**Proteome of cultured mouse lung adenocarcinoma tumour cells (rows 1–368 of 5527)**

Tumour cells were isolated from mouse models of lung adenocarcinoma by sorting GFP-positive, CD45-negative cells, which excludes immune cells, and were then grown in culture. Some cultures received a short hairpin RNA against CHCHD10, a mitochondrial protein that helps maintain mitochondrial integrity and is induced by the integrated stress response. This page pools cells with and without the knockdown and describes what the whole cells contain.

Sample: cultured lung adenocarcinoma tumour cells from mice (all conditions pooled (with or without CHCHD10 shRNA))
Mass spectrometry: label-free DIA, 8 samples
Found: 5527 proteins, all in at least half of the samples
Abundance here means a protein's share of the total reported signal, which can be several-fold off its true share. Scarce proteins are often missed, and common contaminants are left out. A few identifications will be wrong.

| rank | symbol | amount (%) |
| --- | --- | --- |
| 1 | H2bc14 | 3 |
| 2 | H4c1 | 2.1 |
| 3 | Hsp90ab1 | 2 |
| 4 | Actb/Actg1 | 2 |
| 5 | Gapdh | 1.8 |
| 6 | Hsp90b1 | 1.4 |
| 7 | H2ax | 1.2 |
| 8 | Hspa8 | 1.2 |
| 9 | Vim | 1.1 |
| 10 | Eef1a1 | 1.1 |
| 11 | Lgals1 | 0.96 |
| 12 | Cfl1 | 0.94 |
| 13 | Ppia | 0.8 |
| 14 | Krt8 | 0.74 |
| 15 | Nme2 | 0.72 |
| 16 | Ywhaz | 0.71 |
| 17 | Hmgb1 | 0.63 |
| 18 | Hsp90aa1 | 0.6 |
| 19 | Actbl2 | 0.54 |
| 20 | Pkm | 0.54 |
| 21 | Tubb4a | 0.52 |
| 22 | Prdx4 | 0.51 |
| 23 | Pfn1 | 0.51 |
| 24 | Hspa5 | 0.5 |
| 25 | Krt18 | 0.49 |
| 26 | Rplp2 | 0.48 |
| 27 | Ldha | 0.47 |
| 28 | Tuba4a | 0.45 |
| 29 | Hnrnpab | 0.45 |
| 30 | Txn | 0.43 |
| 31 | Tpi1 | 0.42 |
| 32 | Tubb5 | 0.4 |
| 33 | Ran | 0.4 |
| 34 | Hspd1 | 0.38 |
| 35 | Calm1/Calm2/Calm3 | 0.38 |
| 36 | Eef2 | 0.37 |
| 37 | Eif5a | 0.34 |
| 38 | Phgdh | 0.34 |
| 39 | Rpl27a | 0.33 |
| 40 | Eef1d | 0.32 |
| 41 | Tpm1 | 0.31 |
| 42 | Aldoa | 0.31 |
| 43 | Hnrnpd | 0.3 |
| 44 | Stip1 | 0.3 |
| 45 | Tubb6 | 0.29 |
| 46 | Ywhae | 0.29 |
| 47 | Rpl23a | 0.28 |
| 48 | Atp5f1b | 0.28 |
| 49 | Rps3 | 0.28 |
| 50 | Ahcy | 0.28 |
| 51 | Hnrnpa2b1 | 0.27 |
| 52 | Mdh2 | 0.27 |
| 53 | Tuba1c | 0.27 |
| 54 | Hnrnpa3 | 0.27 |
| 55 | Rps8 | 0.27 |
| 56 | Eif4a1 | 0.27 |
| 57 | H2az1/H2az2 | 0.26 |
| 58 | Rps6 | 0.25 |
| 59 | Rpl22 | 0.24 |
| 60 | Myl6 | 0.24 |
| 61 | Anxa1 | 0.24 |
| 62 | Prdx1 | 0.24 |
| 63 | Anxa5 | 0.23 |
| 64 | Pdia3 | 0.23 |
| 65 | Psat1 | 0.23 |
| 66 | Set | 0.23 |
| 67 | Pabpc1 | 0.22 |
| 68 | Rpl7a | 0.22 |
| 69 | Rps11 | 0.22 |
| 70 | Cct4 | 0.22 |
| 71 | Rps2 | 0.22 |
| 72 | Rps20 | 0.21 |
| 73 | Krt19 | 0.21 |
| 74 | Pcbp1 | 0.2 |
| 75 | Actn4 | 0.2 |
| 76 | Rpl32 | 0.2 |
| 77 | Anxa3 | 0.19 |
| 78 | Nudcd1 | 0.19 |
| 79 | Pa2g4 | 0.19 |
| 80 | Hspa9 | 0.19 |
| 81 | Pcna | 0.19 |
| 82 | Cct8 | 0.19 |
| 83 | Fbl | 0.18 |
| 84 | Rpl8 | 0.18 |
| 85 | H1-4 | 0.18 |
| 86 | Lmna | 0.18 |
| 87 | Cct2 | 0.18 |
| 88 | Rps17 | 0.18 |
| 89 | Pcbp2 | 0.18 |
| 90 | Rpl11 | 0.18 |
| 91 | Khsrp | 0.18 |
| 92 | Hmgb2 | 0.18 |
| 93 | Pgk1 | 0.17 |
| 94 | Hsph1 | 0.17 |
| 95 | Ncl | 0.17 |
| 96 | Pdia6 | 0.17 |
| 97 | Trim28 | 0.17 |
| 98 | Rpl13 | 0.17 |
| 99 | St13 | 0.17 |
| 100 | Rps14 | 0.17 |
| 101 | Tpm3 | 0.16 |
| 102 | Hnrnpu | 0.16 |
| 103 | Actn1 | 0.16 |
| 104 | Eef1g | 0.16 |
| 105 | Fau | 0.16 |
| 106 | Dbi | 0.16 |
| 107 | Tagln2 | 0.15 |
| 108 | Atp5f1a | 0.15 |
| 109 | Rpl6 | 0.15 |
| 110 | Myh9 | 0.15 |
| 111 | Rpl5 | 0.15 |
| 112 | Prdx2 | 0.15 |
| 113 | Rpl27 | 0.14 |
| 114 | Prdx6 | 0.14 |
| 115 | Naca | 0.14 |
| 116 | Serpinb6 | 0.14 |
| 117 | H3c1/H3c2 | 0.14 |
| 118 | Rpl4 | 0.14 |
| 119 | Rpl10a | 0.14 |
| 120 | Hspa4 | 0.14 |
| 121 | Rpsa | 0.14 |
| 122 | Rps12 | 0.13 |
| 123 | Calr | 0.13 |
| 124 | Vcp | 0.13 |
| 125 | Mif | 0.13 |
| 126 | Sdha | 0.13 |
| 127 | Rps19 | 0.13 |
| 128 | Fkbp4 | 0.13 |
| 129 | Rpl30 | 0.13 |
| 130 | Rps27a | 0.13 |
| 131 | H1-2 | 0.13 |
| 132 | Cct3 | 0.13 |
| 133 | Hspe1 | 0.12 |
| 134 | Rps25 | 0.12 |
| 135 | Rpl9 | 0.12 |
| 136 | Ints3 | 0.12 |
| 137 | Ybx1 | 0.12 |
| 138 | Eif4a3 | 0.12 |
| 139 | Serbp1 | 0.11 |
| 140 | Rpl7 | 0.11 |
| 141 | Ddx39b | 0.11 |
| 142 | Ywhah | 0.11 |
| 143 | Rps13 | 0.11 |
| 144 | Fubp1 | 0.11 |
| 145 | Rplp0 | 0.11 |
| 146 | Paics | 0.11 |
| 147 | Phb2 | 0.11 |
| 148 | Rpl18a | 0.11 |
| 149 | Plec | 0.11 |
| 150 | Ugdh | 0.11 |
| 151 | Cct7 | 0.11 |
| 152 | Dnaja1 | 0.11 |
| 153 | Eif2s3x | 0.11 |
| 154 | Cbx3 | 0.11 |
| 155 | Hnrnpa1 | 0.11 |
| 156 | Tkt | 0.11 |
| 157 | Tspan8 | 0.11 |
| 158 | S100a10 | 0.1 |
| 159 | Anxa2 | 0.1 |
| 160 | Rpl23 | 0.1 |
| 161 | Aldh2 | 0.1 |
| 162 | Psme4 | 0.1 |
| 163 | Tardbp | 0.1 |
| 164 | Gsto1 | 0.1 |
| 165 | Pebp1 | 0.1 |
| 166 | Kars1 | 0.099 |
| 167 | Lgals3 | 0.099 |
| 168 | Uba1 | 0.098 |
| 169 | Tcp1 | 0.097 |
| 170 | Vars1 | 0.097 |
| 171 | Flna | 0.097 |
| 172 | Serpinh1 | 0.097 |
| 173 | Iqgap1 | 0.097 |
| 174 | Hnrnpm | 0.097 |
| 175 | Ywhab | 0.096 |
| 176 | Rpl24 | 0.096 |
| 177 | Cfdp1 | 0.096 |
| 178 | Mapre1 | 0.095 |
| 179 | Rps3a | 0.094 |
| 180 | Ddx5 | 0.093 |
| 181 | Tpt1 | 0.093 |
| 182 | Eif2s2 | 0.093 |
| 183 | Hnrnpk | 0.092 |
| 184 | Actr3 | 0.091 |
| 185 | Rack1 | 0.09 |
| 186 | Rab15 | 0.09 |
| 187 | Rps15a | 0.09 |
| 188 | Cct5 | 0.09 |
| 189 | Fus | 0.09 |
| 190 | Myl12b | 0.089 |
| 191 | Pgam1 | 0.089 |
| 192 | Acat1 | 0.088 |
| 193 | Rpl17 | 0.087 |
| 194 | Got2 | 0.087 |
| 195 | Dut | 0.086 |
| 196 | Ranbp1 | 0.086 |
| 197 | Rpl13a | 0.086 |
| 198 | Myof | 0.085 |
| 199 | Rpl14 | 0.084 |
| 200 | Alyref | 0.084 |
| 201 | Rpl18 | 0.083 |
| 202 | Elavl1 | 0.083 |
| 203 | Rpl3 | 0.083 |
| 204 | Rtn4 | 0.083 |
| 205 | Ppib | 0.083 |
| 206 | Chchd2 | 0.082 |
| 207 | Fkbp1a | 0.082 |
| 208 | Rab10 | 0.081 |
| 209 | Mybbp1a | 0.081 |
| 210 | Nap1l1 | 0.08 |
| 211 | Rab2a | 0.08 |
| 212 | Rac1 | 0.079 |
| 213 | Msn | 0.079 |
| 214 | Nolc1 | 0.079 |
| 215 | Clic1 | 0.079 |
| 216 | Ptges3 | 0.079 |
| 217 | Ccdc43 | 0.078 |
| 218 | Rps9 | 0.078 |
| 219 | Eno1 | 0.078 |
| 220 | Aco2 | 0.077 |
| 221 | Srsf1 | 0.077 |
| 222 | Stau1 | 0.077 |
| 223 | Ahsa1 | 0.077 |
| 224 | Sumo2 | 0.077 |
| 225 | Cacybp | 0.077 |
| 226 | Npm1 | 0.076 |
| 227 | Hint1 | 0.076 |
| 228 | Kdm1b | 0.076 |
| 229 | Tpm4 | 0.075 |
| 230 | Gpi | 0.075 |
| 231 | Hnrnpf | 0.075 |
| 232 | Phb1 | 0.075 |
| 233 | Sfpq | 0.075 |
| 234 | Nme1 | 0.075 |
| 235 | Stmn1 | 0.072 |
| 236 | Prdx3 | 0.072 |
| 237 | Adss2 | 0.072 |
| 238 | Txnl1 | 0.071 |
| 239 | Flnb | 0.071 |
| 240 | Eif6 | 0.07 |
| 241 | Eif3d | 0.069 |
| 242 | Cdc37 | 0.069 |
| 243 | Rps27 | 0.069 |
| 244 | Mcm5 | 0.069 |
| 245 | Ube2n | 0.068 |
| 246 | Psma3 | 0.068 |
| 247 | Rpl22l1 | 0.067 |
| 248 | Rbmxl1 | 0.067 |
| 249 | Shmt2 | 0.067 |
| 250 | Rbm8a | 0.067 |
| 251 | Actr2 | 0.067 |
| 252 | Nedd4 | 0.067 |
| 253 | Cnn2 | 0.066 |
| 254 | Ddx1 | 0.066 |
| 255 | Hnrnpc | 0.066 |
| 256 | Kpnb1 | 0.065 |
| 257 | Tmpo | 0.065 |
| 258 | Rpl12 | 0.065 |
| 259 | Lgals2 | 0.065 |
| 260 | Arhgdia | 0.065 |
| 261 | Hnrnph1 | 0.065 |
| 262 | Cdk1 | 0.064 |
| 263 | Atp5f1c | 0.064 |
| 264 | Cct6a | 0.064 |
| 265 | Dhx9 | 0.064 |
| 266 | Gstm1 | 0.063 |
| 267 | Hars1 | 0.063 |
| 268 | Rps4x | 0.063 |
| 269 | Prmt1 | 0.062 |
| 270 | Impa1 | 0.062 |
| 271 | Slc25a4 | 0.062 |
| 272 | Rps16 | 0.062 |
| 273 | Psma5 | 0.062 |
| 274 | Sptan1 | 0.062 |
| 275 | Anxa4 | 0.062 |
| 276 | Ap3s1 | 0.061 |
| 277 | Pdia4 | 0.061 |
| 278 | Prdx5 | 0.06 |
| 279 | Lmnb1 | 0.059 |
| 280 | Cyb5r3 | 0.059 |
| 281 | Pdlim1 | 0.059 |
| 282 | Wdr77 | 0.059 |
| 283 | Lsm3 | 0.059 |
| 284 | Prpf19 | 0.058 |
| 285 | Rpl26 | 0.058 |
| 286 | Api5 | 0.058 |
| 287 | Eno3 | 0.058 |
| 288 | Psmd4 | 0.058 |
| 289 | Eif3a | 0.057 |
| 290 | Ctps1 | 0.057 |
| 291 | Morc3 | 0.057 |
| 292 | Anp32e | 0.057 |
| 293 | Eloc | 0.056 |
| 294 | Impdh2 | 0.056 |
| 295 | Rpl36 | 0.056 |
| 296 | Cap1 | 0.056 |
| 297 | Aars1 | 0.056 |
| 298 | Mdh1 | 0.056 |
| 299 | Nono | 0.055 |
| 300 | Nasp | 0.055 |
| 301 | Ywhaq | 0.055 |
| 302 | Epha2 | 0.055 |
| 303 | Akr1b1 | 0.055 |
| 304 | Eif5 | 0.055 |
| 305 | Gars1 | 0.055 |
| 306 | Wdr1 | 0.054 |
| 307 | Ezr | 0.054 |
| 308 | Caprin1 | 0.053 |
| 309 | Eif2s1 | 0.053 |
| 310 | Ube2k | 0.053 |
| 311 | Mcm7 | 0.052 |
| 312 | Slc3a2 | 0.052 |
| 313 | Hspa1l | 0.052 |
| 314 | Psmb1 | 0.052 |
| 315 | Mcm2 | 0.052 |
| 316 | Eprs1 | 0.051 |
| 317 | Snu13 | 0.051 |
| 318 | Mthfd1 | 0.051 |
| 319 | Cycs | 0.051 |
| 320 | Psma7 | 0.051 |
| 321 | Gsr | 0.051 |
| 322 | Lasp1 | 0.05 |
| 323 | Rpn1 | 0.05 |
| 324 | Rbbp7 | 0.05 |
| 325 | Dld | 0.05 |
| 326 | Sf3b3 | 0.05 |
| 327 | Psma1 | 0.05 |
| 328 | Hmga1 | 0.05 |
| 329 | Edf1 | 0.05 |
| 330 | Arpc4 | 0.05 |
| 331 | Ppp1cb | 0.05 |
| 332 | Cltc | 0.05 |
| 333 | Eif4g1 | 0.049 |
| 334 | Ddx21 | 0.049 |
| 335 | Park7 | 0.049 |
| 336 | Ywhag | 0.049 |
| 337 | Idh3a | 0.049 |
| 338 | Aprt | 0.048 |
| 339 | Ube2i | 0.048 |
| 340 | Ppid | 0.048 |
| 341 | Txndc5 | 0.048 |
| 342 | Psmc1 | 0.048 |
| 343 | Rrm2 | 0.048 |
| 344 | Psmb4 | 0.048 |
| 345 | Anp32b | 0.047 |
| 346 | Sarnp | 0.047 |
| 347 | Scamp3 | 0.047 |
| 348 | Atp2a2 | 0.047 |
| 349 | Eif3f | 0.047 |
| 350 | Pgd | 0.047 |
| 351 | Cars1 | 0.047 |
| 352 | Eif3k | 0.046 |
| 353 | Dstn | 0.046 |
| 354 | Dazap1 | 0.046 |
| 355 | Fasn | 0.046 |
| 356 | Nars1 | 0.046 |
| 357 | Upf1 | 0.046 |
| 358 | Bcr | 0.046 |
| 359 | Atic | 0.046 |
| 360 | Prkcsh | 0.045 |
| 361 | Ganab | 0.045 |
| 362 | Eif3g | 0.045 |
| 363 | Atp5pd | 0.045 |
| 364 | Pls3 | 0.045 |
| 365 | Lrrc59 | 0.045 |
| 366 | Nudc | 0.045 |
| 367 | Nherf1 | 0.045 |
| 368 | Gdi2 | 0.045 |

Histones, heat shock chaperones, cytoskeletal proteins and glycolytic enzymes such as Gapdh, Pkm, Ldha and Tpi1 dominate the top of the list, as expected for proliferating cultured cells. The epithelial keratins Krt8 and Krt18 rank high alongside vimentin, consistent with lung epithelial tumour cells that also show mesenchymal features. Phgdh, a serine-synthesis enzyme and a known target of the stress-response factor ATF4, is also among the more abundant proteins.